At5g25754 – Eukaryotic translation initiation factor 3 subunit L in Arabidopsis thaliana

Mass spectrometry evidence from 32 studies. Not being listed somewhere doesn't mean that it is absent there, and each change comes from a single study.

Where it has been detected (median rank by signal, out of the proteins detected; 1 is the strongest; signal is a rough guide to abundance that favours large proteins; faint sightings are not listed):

root  #390 of 6600 (3 studies, 280 to 790)
mature pollen  #350 of 3700 (1 study)
embryo  #400 of 1900 (1 study)
leaf epidermis  #620 of 3700 (1 study)
seed  #700 of 4400 (2 studies, 530 to 870)
leaf epidermis (Arabidopsis thaliana with Fusarium graminearum)  #670 of 3600 (1 study)
dry seed  #610 of 2800 (1 study)
shoot  #1000 of 5000 (2 studies, 610 to 1500)
seedling  #1100 of 4500 (10 studies, middle half 840 to 1200)
leaf  #950 of 3100 (5 studies, 790 to 2000)
whole plant  #1400 of 4500 (4 studies, 650 to 2000)
seedling (Arabidopsis thaliana with Actinacidiphila bryophytorum)  #1100 of 2400 (1 study)
seedling (Arabidopsis thaliana with Actinacidiphila cocklensis)  #1100 of 2400 (1 study)
rosette  #1500 of 2500 (1 study)

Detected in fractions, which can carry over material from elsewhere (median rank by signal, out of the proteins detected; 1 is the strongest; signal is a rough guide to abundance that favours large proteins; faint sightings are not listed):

inflorescence, nuclei-enriched extract  #500 of 3200 (1 study)
cell suspension culture, soluble fraction  #920 of 6000 (1 study)
seed, monosomes  #1200 of 6300 (1 study)
seed, polysomes  #1400 of 5300 (1 study)

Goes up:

rosette leaves of hydroponically grown Arabidopsis thaliana Col-0 plants; iron deficiency vs control: 2.6x (n=4)
rosette leaves of hydroponically grown Arabidopsis thaliana Col-0 plants; simultaneous copper and iron deficiency vs control: 3.2x (n=4)
leaves of 5-week-old Arabidopsis thaliana Col-0 plants; 8 h high light vs normal light: 1.6x (n=4)
seeds of Arabidopsis thaliana accession Cvi-0; imbibed (48 h) vs after-ripened seeds, monosomal fraction: 1.8x (n=3)